Mus musculus Dnah12 – Dynein axonemal heavy chain 12 [Q3V0Q1]

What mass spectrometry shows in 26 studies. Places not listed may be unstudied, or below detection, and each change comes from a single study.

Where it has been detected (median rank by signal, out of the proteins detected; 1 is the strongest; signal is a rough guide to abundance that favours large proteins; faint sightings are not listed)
  MutuDC cells [rank 81 of 6400 (1 study)]
  sperm [rank 550 of 4600 (2 studies, 490 to 600)]
  round spermatids [rank 710 of 6100 (2 studies, 590 to 830)]
  caudate putamen [rank 700 of 1500 (1 study)]
  testis [rank 1400 of 4400 (6 studies, 550 to 2000)]
  frontal cortex [rank 1400 of 4200 (1 study)]
  cortical GFP-negative cells [rank 1400 of 3900 (2 studies, 1300 to 1400)]
  RAW264.7 cells (Mus musculus with Streptococcus suis) [rank 1400 of 2800 (1 study)]
  forearm bone [rank 2400 of 6400 (1 study)]
  femur [rank 2400 of 6200 (1 study)]
  pelvis [rank 2400 of 6100 (1 study)]
  calvaria [rank 2500 of 4600 (1 study)]
  pericytes [rank 2900 of 5000 (1 study)]
  marginal zone B cells [rank 2900 of 4900 (1 study)]
  splenic marginal zone B cells [rank 2900 of 4900 (1 study)]
  NIH-3T3 cells [rank 3400 of 6200 (2 studies, 2000 to 4800)]
  lung [rank 4100 of 7900 (1 study)]
  gonadal white adipocytes [rank 4900 of 7600 (1 study)]

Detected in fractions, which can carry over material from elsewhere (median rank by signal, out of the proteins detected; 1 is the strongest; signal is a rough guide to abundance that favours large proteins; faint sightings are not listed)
  striatum, synaptic membranes [rank 170 of 3000 (1 study)]
  cerebellum, synaptic membranes [rank 440 of 3000 (1 study)]
  prefrontal cortex, synaptic membranes [rank 510 of 3100 (1 study)]
  hippocampus, synaptic membranes [rank 540 of 2900 (1 study)]

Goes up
  early diplotene vs late pachytene spermatocytes, in sorted male germ cells from mouse testis: 1.8-fold (n=3)

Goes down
  medium from Atg7 knockout adipocytes vs medium from wild type adipocytes, both on high-fat diet, in medium conditioned for 24 h by gonadal white adipose tissue adipocytes from high-fat-diet-fed mice: 1.6-fold (n=4)
  Tmem232 knockout vs wild type, in sperm from the cauda epididymis of 8-week-old male mice: 8.2-fold (n=3)
  human aromatase overexpression (AROM+) vs wild type, in testis of 11-month-old male mice: 4.9-fold (n=3)
  Mov10l1 conditional knockout vs littermate control, in testes of adult mice: 1.6-fold (n=5)
  NHWD870 (4 mg/kg, 3 weeks) vs untreated, in testis of six-week-old male C57 mice: 1.5-fold (n=3)